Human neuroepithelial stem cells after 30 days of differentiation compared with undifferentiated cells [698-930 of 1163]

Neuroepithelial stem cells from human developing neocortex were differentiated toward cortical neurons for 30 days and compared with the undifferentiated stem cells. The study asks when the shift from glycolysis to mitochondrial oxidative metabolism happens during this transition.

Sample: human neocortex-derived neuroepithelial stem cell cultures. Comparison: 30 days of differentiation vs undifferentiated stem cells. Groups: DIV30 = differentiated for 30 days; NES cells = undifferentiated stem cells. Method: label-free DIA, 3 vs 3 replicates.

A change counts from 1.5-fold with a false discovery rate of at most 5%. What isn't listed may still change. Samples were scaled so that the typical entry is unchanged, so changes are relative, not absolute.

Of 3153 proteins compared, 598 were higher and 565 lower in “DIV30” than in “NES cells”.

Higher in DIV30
- UBXN6, UBX domain-containing protein 6 — 2.3-fold
- DDAH1, N(G),N(G)-dimethylarginine dimethylaminohydrolase 1 — 2.3-fold
- FXN, Frataxin, mitochondrial — 2.3-fold
- BCS1L, Mitochondrial chaperone BCS1 — 2.3-fold
- FAM120C, Constitutive coactivator of PPAR-gamma-like protein 2 — 2.3-fold
- ANKFY1, Rabankyrin-5 — 2.3-fold
- PTGFRN, Prostaglandin F2 receptor negative regulator — 2.3-fold
- ALDH3A2, Aldehyde dehydrogenase family 3 member A2 — 2.3-fold
- RRAGA, Ras-related GTP-binding protein A — 2.3-fold
- VPS41, Vacuolar protein sorting-associated protein 41 homolog — 2.3-fold
- ECH1, Delta(3,5)-Delta(2,4)-dienoyl-CoA isomerase, mitochondrial — 2.3-fold
- HADHA, Trifunctional enzyme subunit alpha, mitochondrial — 2.2-fold
- GCDH, Glutaryl-CoA dehydrogenase, mitochondrial — 2.2-fold
- PBXIP1, Pre-B-cell leukemia transcription factor-interacting protein 1 — 2.2-fold
- DCAF8, DDB1- and CUL4-associated factor 8 — 2.2-fold
- PIP4P2, Type 2 phosphatidylinositol 4,5-bisphosphate 4-phosphatase — 2.2-fold
- AGTRAP, Type-1 angiotensin II receptor-associated protein — 2.2-fold
- CBR3, Carbonyl reductase [NADPH] 3 — 2.2-fold
- EPB41L3, Band 4.1-like protein 3 — 2.2-fold
- ETHE1, Persulfide dioxygenase ETHE1, mitochondrial — 2.2-fold
- SEL1L, Protein sel-1 homolog 1 — 2.2-fold
- CHID1, Chitinase domain-containing protein 1 — 2.2-fold
- RUVBL2, RuvB-like 2 — 2.2-fold
- ACAA1, 3-ketoacyl-CoA thiolase, peroxisomal — 2.2-fold
- LZTFL1, Leucine zipper transcription factor-like protein 1 — 2.2-fold
- PGLS, 6-phosphogluconolactonase — 2.2-fold
- VPS13C, Intermembrane lipid transfer protein VPS13C — 2.2-fold
- MPDZ, Multiple PDZ domain protein — 2.2-fold
- GUSB, Beta-glucuronidase — 2.2-fold
- TMED4, Transmembrane emp24 domain-containing protein 4 — 2.2-fold
- UQCRFS1P1, Putative cytochrome b-c1 complex subunit Rieske-like protein 1 — 2.2-fold
- HEMK2, Methyltransferase HEMK2 — 2.2-fold
- APOOL, MICOS complex subunit MIC27 — 2.2-fold
- STIM1, Stromal interaction molecule 1 — 2.2-fold
- FPGT, Fucose-1-phosphate guanylyltransferase — 2.2-fold
- MANBA, Beta-mannosidase — 2.2-fold
- HDGF, Hepatoma-derived growth factor — 2.2-fold
- TMLHE, Trimethyllysine dioxygenase, mitochondrial — 2.2-fold
- CDC42EP4, Cdc42 effector protein 4 — 2.1-fold
- DNAAF10, Dynein axonemal assembly factor 10 — 2.1-fold
- SCARB2, Lysosome membrane protein 2 — 2.1-fold
- GUK1, Guanylate kinase — 2.1-fold
- KDSR, 3-ketodihydrosphingosine reductase — 2.1-fold
- TMED10, Transmembrane emp24 domain-containing protein 10 — 2.1-fold
- TMEM205, Transmembrane protein 205 — 2.1-fold
- HMGCL, Hydroxymethylglutaryl-CoA lyase, mitochondrial — 2.1-fold
- APP, Amyloid-beta precursor protein — 2.1-fold
- TMEM126A, Transmembrane protein 126A — 2.1-fold
- WDR7, WD repeat-containing protein 7 — 2.1-fold
- HAX1, HCLS1-associated protein X-1 — 2.1-fold
- SLC25A25, Mitochondrial adenyl nucleotide antiporter SLC25A25 — 2.1-fold
- GSTM2, Glutathione S-transferase Mu 2 — 2.1-fold
- H6PD, GDH/6PGL endoplasmic bifunctional protein — 2.1-fold
- SERPINB6, Serpin B6 — 2.1-fold
- PCYOX1, Prenylcysteine oxidase 1 — 2.1-fold
- ABCB7, Iron-sulfur clusters transporter ABCB7, mitochondrial — 2.1-fold
- AFG3L2, Mitochondrial inner membrane m-AAA protease component AFG3L2 — 2.1-fold
- NIT1, Deaminated glutathione amidase — 2.1-fold
- TM9SF1, Transmembrane 9 superfamily member 1 — 2-fold
- NNT, NAD(P) transhydrogenase, mitochondrial — 2-fold
- STING1, Stimulator of interferon genes protein — 2-fold
- TOMM34, Mitochondrial import receptor subunit TOM34 — 2-fold
- IARS2, Isoleucine--tRNA ligase, mitochondrial — 2-fold
- MCU, Calcium uniporter protein, mitochondrial — 2-fold
- GNB4, Guanine nucleotide-binding protein subunit beta-4 — 2-fold
- SPARC, SPARC — 2-fold
- SLC25A20, Mitochondrial carnitine/acylcarnitine carrier protein — 2-fold
- TUFM, Elongation factor Tu, mitochondrial — 2-fold
- GNS, N-acetylglucosamine-6-sulfatase — 2-fold
- HK1, Hexokinase-1 — 2-fold
- PNPT1, Polyribonucleotide nucleotidyltransferase 1, mitochondrial — 2-fold
- SERINC1, Serine incorporator 1 — 2-fold
- HTRA2, Serine protease HTRA2, mitochondrial — 2-fold
- WNK2, Serine/threonine-protein kinase WNK2 — 2-fold
- VPS13A, Intermembrane lipid transfer protein VPS13A — 2-fold
- RALGAPB, Ral GTPase-activating protein subunit beta — 2-fold
- HK2, Hexokinase-2 — 2-fold
- GSTK1, Glutathione S-transferase kappa 1 — 2-fold
- TMED1, Transmembrane emp24 domain-containing protein 1 — 2-fold
- SUGP2, SURP and G-patch domain-containing protein 2 — 2-fold
- ZNF512, Zinc finger protein 512 — 2-fold
- WFS1, Wolframin — 1.9-fold
- CASP3, Caspase-3 — 1.9-fold
- SAMHD1, Deoxynucleoside triphosphate triphosphohydrolase SAMHD1 — 1.9-fold
- UFC1, Ubiquitin-fold modifier-conjugating enzyme 1 — 1.9-fold
- SPART, Spartin — 1.9-fold
- ATPAF2, ATP synthase mitochondrial F1 complex assembly factor 2 — 1.9-fold
- SLC25A18, Mitochondrial glutamate carrier 2 — 1.9-fold
- UCHL1, Ubiquitin carboxyl-terminal hydrolase isozyme L1 — 1.9-fold
- RDH14, Retinol dehydrogenase 14 — 1.9-fold
- LANCL2, LanC-like protein 2 — 1.9-fold
- MRPL46, Large ribosomal subunit protein mL46 — 1.9-fold
- HEATR5A, HEAT repeat-containing protein 5A — 1.9-fold
- BSG, Basigin — 1.9-fold
- ACAD9, Complex I assembly factor ACAD9, mitochondrial — 1.9-fold
- GET3, ATPase GET3 — 1.9-fold
- ADD1, Alpha-adducin — 1.9-fold
- CTSA, Lysosomal protective protein — 1.9-fold
- ATP2A2, Sarcoplasmic/endoplasmic reticulum calcium ATPase 2 — 1.9-fold
- VAT1, Synaptic vesicle membrane protein VAT-1 homolog — 1.9-fold
- SMARCC2, SWI/SNF complex subunit SMARCC2 — 1.9-fold
- SLC25A13, Electrogenic aspartate/glutamate antiporter SLC25A13, mitochondrial — 1.9-fold
- CKB, Creatine kinase B-type — 1.9-fold
- AGPAT5, 1-acyl-sn-glycerol-3-phosphate acyltransferase epsilon — 1.9-fold
- VPS45, Vacuolar protein sorting-associated protein 45 — 1.9-fold
- LONP1, Lon protease homolog, mitochondrial — 1.9-fold
- HSPH1, Heat shock protein 105 kDa — 1.9-fold
- RRAGC, Ras-related GTP-binding protein C — 1.9-fold
- VPS11, Vacuolar protein sorting-associated protein 11 homolog — 1.9-fold
- ME2, NAD-dependent malic enzyme, mitochondrial — 1.9-fold
- NPTN, Neuroplastin — 1.9-fold
- HP1BP3, Heterochromatin protein 1-binding protein 3 — 1.9-fold
- SFXN3, Sideroflexin-3 — 1.9-fold
- PRAF2, PRA1 family protein 2 — 1.8-fold
- PHGDH, D-3-phosphoglycerate dehydrogenase — 1.8-fold
- DNAJC11, DnaJ homolog subfamily C member 11 — 1.8-fold

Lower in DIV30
- GDI2, Rab GDP dissociation inhibitor beta — 2-fold
- PHLDB1, Pleckstrin homology-like domain family B member 1 — 2-fold
- RPS18, Small ribosomal subunit protein uS13 — 2-fold
- NUFIP2, FMR1-interacting protein NUFIP2 — 2-fold
- RPL19, Large ribosomal subunit protein eL19 — 2-fold
- CCDC9, Coiled-coil domain-containing protein 9 — 2-fold
- CAPRIN1, Caprin-1 — 1.9-fold
- PABPC4, Polyadenylate-binding protein 4 — 1.9-fold
- AAMDC, Mth938 domain-containing protein — 1.9-fold
- NACA, Nascent polypeptide-associated complex subunit alpha, muscle-specific form — 1.9-fold
- YWHAH, 14-3-3 protein eta — 1.9-fold
- EIF3H, Eukaryotic translation initiation factor 3 subunit H — 1.9-fold
- EEF1D, Elongation factor 1-delta — 1.9-fold
- UBE2O, (E3-independent) E2 ubiquitin-conjugating enzyme — 1.9-fold
- HARS1, Histidine--tRNA ligase, cytoplasmic — 1.9-fold
- RPL23A, Large ribosomal subunit protein uL23 — 1.9-fold
- UBE2L3, Ubiquitin-conjugating enzyme E2 L3 — 1.9-fold
- EPB41L2, Band 4.1-like protein 2 — 1.9-fold
- MYO1C, Unconventional myosin-Ic — 1.9-fold
- NAPA, Alpha-soluble NSF attachment protein — 1.9-fold
- PPM1G, Protein phosphatase 1G — 1.9-fold
- RPL18, Large ribosomal subunit protein eL18 — 1.9-fold
- G3BP1, Ras GTPase-activating protein-binding protein 1 — 1.9-fold
- RPS11, Small ribosomal subunit protein uS17 — 1.9-fold
- ACSS2, Acetyl-coenzyme A synthetase, cytoplasmic — 1.9-fold
- CAPZA1, F-actin-capping protein subunit alpha-1 — 1.9-fold
- RBM14, RNA-binding protein 14 — 1.9-fold
- IDE, Insulin-degrading enzyme — 1.9-fold
- DUSP3, Dual specificity protein phosphatase 3 — 1.9-fold
- LIMCH1, LIM and calponin homology domains-containing protein 1 — 1.9-fold
- PAWR, PRKC apoptosis WT1 regulator protein — 1.9-fold
- HSD17B7, 3-keto-steroid reductase/17-beta-hydroxysteroid dehydrogenase 7 — 1.9-fold
- BZW1, eIF5-mimic protein 2 — 1.9-fold
- LMAN1, Protein ERGIC-53 — 1.9-fold
- RPL34, Large ribosomal subunit protein eL34 — 1.9-fold
- EIF3I, Eukaryotic translation initiation factor 3 subunit I — 1.9-fold
- RCC2, Protein RCC2 — 1.9-fold
- RPL31, Large ribosomal subunit protein eL31 — 1.9-fold
- NSDHL, Sterol-4-alpha-carboxylate 3-dehydrogenase, decarboxylating — 1.9-fold
- DENR, Density-regulated protein — 1.9-fold
- ALDOA, Fructose-bisphosphate aldolase A — 1.9-fold
- EIF3A, Eukaryotic translation initiation factor 3 subunit A — 1.9-fold
- CBX3, Chromobox protein homolog 3 — 1.9-fold
- STRAP, Serine-threonine kinase receptor-associated protein — 1.9-fold
- EIF4G1, Eukaryotic translation initiation factor 4 gamma 1 — 1.9-fold
- KPNB1, Importin subunit beta-1 — 1.9-fold
- KANK2, KN motif and ankyrin repeat domain-containing protein 2 — 1.9-fold
- PKM, Pyruvate kinase PKM — 1.9-fold
- MACF1, Microtubule-actin cross-linking factor 1, isoforms 1/2/3/4/5 — 1.9-fold
- EIF4G2, Eukaryotic translation initiation factor 4 gamma 2 — 1.9-fold
- KLC2, Kinesin light chain 2 — 1.9-fold
- OSBPL8, Oxysterol-binding protein-related protein 8 — 1.8-fold
- HSP90B1, Endoplasmin — 1.8-fold
- TMEM214, Transmembrane protein 214 — 1.8-fold
- HEATR1, HEAT repeat-containing protein 1 — 1.8-fold
- ERO1A, ERO1-like protein alpha — 1.8-fold
- UCHL5, Ubiquitin carboxyl-terminal hydrolase isozyme L5 — 1.8-fold
- CCDC124, Coiled-coil domain-containing protein 124 — 1.8-fold
- CBL, E3 ubiquitin-protein ligase CBL — 1.8-fold
- CDC37, Hsp90 co-chaperone Cdc37 — 1.8-fold
- SLK, STE20-like serine/threonine-protein kinase — 1.8-fold
- EIF3G, Eukaryotic translation initiation factor 3 subunit G — 1.8-fold
- CYBRD1, Plasma membrane ascorbate-dependent reductase CYBRD1 — 1.8-fold
- EIF3L, Eukaryotic translation initiation factor 3 subunit L — 1.8-fold
- PDCD10, Programmed cell death protein 10 — 1.8-fold
- RANBP1, Ran-specific GTPase-activating protein — 1.8-fold
- MRPL1, Large ribosomal subunit protein uL1m — 1.8-fold
- RPL15, Large ribosomal subunit protein eL15 — 1.8-fold
- FUS, RNA-binding protein FUS — 1.8-fold
- RPL4, Large ribosomal subunit protein uL4 — 1.8-fold
- PCDHGC3, Protocadherin gamma-C3 — 1.8-fold
- TUSC3, Dolichyl-diphosphooligosaccharide--protein glycosyltransferase subunit TUSC3 — 1.8-fold
- RPL6, Large ribosomal subunit protein eL6 — 1.8-fold
- RPS14, Small ribosomal subunit protein uS11 — 1.8-fold
- RPS12, Small ribosomal subunit protein eS12 — 1.8-fold
- RDX, Radixin — 1.8-fold
- RPL3, Large ribosomal subunit protein uL3 — 1.8-fold
- CCT6A, T-complex protein 1 subunit zeta — 1.8-fold
- TBC1D5, TBC1 domain family member 5 — 1.8-fold
- RPL8, Large ribosomal subunit protein uL2 — 1.8-fold
- RPS3A, Small ribosomal subunit protein eS1 — 1.8-fold
- COL6A1, Collagen alpha-1(VI) chain — 1.8-fold
- FLII, Protein flightless-1 homolog — 1.8-fold
- ATXN2L, Ataxin-2-like protein — 1.8-fold
- ITGB5, Integrin beta-5 — 1.8-fold
- PIPOX, Peroxisomal sarcosine oxidase — 1.8-fold
- YWHAG, 14-3-3 protein gamma — 1.8-fold
- RPS27, Small ribosomal subunit protein eS27 — 1.8-fold
- FOCAD, Focadhesin — 1.8-fold
- ABR, Active breakpoint cluster region-related protein — 1.8-fold
- ABCF1, ATP-binding cassette sub-family F member 1 — 1.8-fold
- LRRC59, Leucine-rich repeat-containing protein 59 — 1.8-fold
- SAP30BP, SAP30-binding protein — 1.8-fold
- GCC2, GRIP and coiled-coil domain-containing protein 2 — 1.8-fold
- NOP2, 28S rRNA (cytosine(4447)-C(5))-methyltransferase — 1.7-fold
- TIGAR, Fructose-2,6-bisphosphatase TIGAR — 1.7-fold
- ARPC4, Actin-related protein 2/3 complex subunit 4 — 1.7-fold
- H1-5, Histone H1.5 — 1.7-fold
- RPS6, Small ribosomal subunit protein eS6 — 1.7-fold
- BLVRA, Biliverdin reductase A — 1.7-fold
- EEF1E1, Eukaryotic translation elongation factor 1 epsilon-1 — 1.7-fold
- TBCE, Tubulin-specific chaperone E — 1.7-fold
- VARS1, Valine--tRNA ligase — 1.7-fold
- CCT7, T-complex protein 1 subunit eta — 1.7-fold
- EIF3D, Eukaryotic translation initiation factor 3 subunit D — 1.7-fold
- UBL4A, Ubiquitin-like protein 4A — 1.7-fold
- CALU, Calumenin — 1.7-fold
- RPS2, Small ribosomal subunit protein uS5 — 1.7-fold
- EIF3F, Eukaryotic translation initiation factor 3 subunit F — 1.7-fold
- RPL23, Large ribosomal subunit protein uL14 — 1.7-fold
- CCT3, T-complex protein 1 subunit gamma — 1.7-fold
- PDCD6IP, Programmed cell death 6-interacting protein — 1.7-fold
- YWHAB, 14-3-3 protein beta/alpha — 1.7-fold
- SRPRB, Signal recognition particle receptor subunit beta — 1.7-fold
- PABPC1L, Polyadenylate-binding protein 1-like — 1.7-fold
- PPIA, Peptidyl-prolyl cis-trans isomerase A — 1.7-fold
- RPL18A, Large ribosomal subunit protein eL20 — 1.7-fold